## QS, Quinolinate synthase, chloroplastic in Arabidopsis thaliana

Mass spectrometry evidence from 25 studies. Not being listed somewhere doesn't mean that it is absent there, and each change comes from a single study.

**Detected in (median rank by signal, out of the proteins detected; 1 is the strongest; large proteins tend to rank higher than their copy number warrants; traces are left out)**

cultured cells | #1800 of 5100 (2 studies, 800 to 2800)
seedling | #2400 of 5200 (10 studies, middle half 2200 to 2900)
whole plant | #2600 of 4900 (3 studies, 2200 to 7000)
rosette | #2100 of 3100 (4 studies, 1100 to 3200)
cell suspension culture | #2700 of 4800 (1 study)
root | #3200 of 6600 (3 studies, 2600 to 4300)
shoot | #3100 of 6000 (3 studies, 2800 to 3800)

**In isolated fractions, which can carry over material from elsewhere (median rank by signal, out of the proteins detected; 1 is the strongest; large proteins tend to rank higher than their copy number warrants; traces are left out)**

cell suspension culture, soluble fraction | #1700 of 6000 (1 study)

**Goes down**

seeds of Arabidopsis thaliana accession Cvi-0 vs seeds of Arabidopsis thaliana accession Col-0 | Cvi-0 vs Col-0, imbibed seeds, monosomal fraction | 4.9× (n=3)
seeds of Arabidopsis thaliana accession Cvi-0 vs seeds of Arabidopsis thaliana accession Col-0 | Cvi-0 vs Col-0, imbibed seeds, polysomal fraction | 4.6× (n=3)
Arabidopsis thaliana plants | carbon starvation vs control with carbon, in atg7 knockout | 1.6× (n=4)
Arabidopsis thaliana plants | carbon starvation vs control with carbon, in atg8 nine-gene mutant | 1.6× (n=4)

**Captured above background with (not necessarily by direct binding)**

streptavidin pull-downs of biotinylated proteins from Arabidopsis thaliana seedlings | Turbo-FMT pull-down vs Turbo-YFP pull-down | quantified only in Turbo-FMT (n=3)